# Polar metabolites in untreated human NALM6 leukemia cells

NALM6 is a human B-cell precursor leukemia cell line. These cells were grown in RPMI-1640 with fetal bovine serum and received only vehicle, as the baseline for a copper-chelation experiment. Polar metabolites were extracted in cold methanol and measured by HILIC LC-MS.

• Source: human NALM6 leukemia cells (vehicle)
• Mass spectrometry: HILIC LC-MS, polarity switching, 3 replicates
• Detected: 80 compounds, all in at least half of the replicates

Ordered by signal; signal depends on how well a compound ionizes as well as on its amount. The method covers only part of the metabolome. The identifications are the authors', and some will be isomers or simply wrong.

1. Creatine
2. Proline
3. Glutamine
4. 2-Hydroxyglutaric acid
5. Arginine
6. Asparagine
7. 3-Ureidopropionic acid
8. cis-Aconitic acid
9. Isoleucine
10. Sarcosine
11. Alanine
12. Glutamic acid
13. ATP
14. Leucine
15. Hypotaurine
16. Malic acid
17. Threonine
18. Methionine
19. Tyrosine
20. myo-Inositol
21. NAD+
22. Palmitic acid
23. 2-Oxoglutaric acid
24. CDP
25. CAR 5:0
26. UTP
27. Adenine
28. UDP-glucuronic acid
29. S-Adenosylmethionine
30. Aspartic acid
31. 5'-Methylthioadenosine
32. Tryptophan
33. Creatinine
34. Glycine
35. Betaine
36. Serine
37. Pyridoxine
38. ADP
39. Citric acid
40. Methionine sulfoxide
41. GTP
42. CTP
43. Nicotinamide
44. Guanidoacetic acid
45. Glycerol 3-phosphate
46. NADH
47. Ornithine
48. Argininosuccinic acid
49. CAR 4:0
50. 3-Phosphoglyceric acid
51. CAR 2:0
52. Dihydroxyacetone phosphate
53. IMP
54. Sorbitol
55. N-Acetylmethionine
56. N-Acetylglutamine
57. Phosphoenolpyruvic acid
58. Lysine
59. ADMA
60. AMP
61. NADPH
62. Fructose 1,6-bisphosphate
63. Phosphocreatine
64. Hypoxanthine
65. Glucose 6-phosphate
66. Acetyl-CoA
67. S-Adenosylhomocysteine
68. UDP
69. GDP
70. N-Formylmethionine
71. Cystathionine
72. Ribose 5-phosphate or Ribulose 5-phosphate
73. Succinyl-CoA
74. UMP
75. Carnitine
76. GMP
77. Carbamoylaspartic acid
78. Sedoheptulose 7-phosphate
79. Glutathione disulfide
80. Citrulline

Creatine, proline and glutamine rank highest, followed by 2-hydroxyglutaric acid and arginine.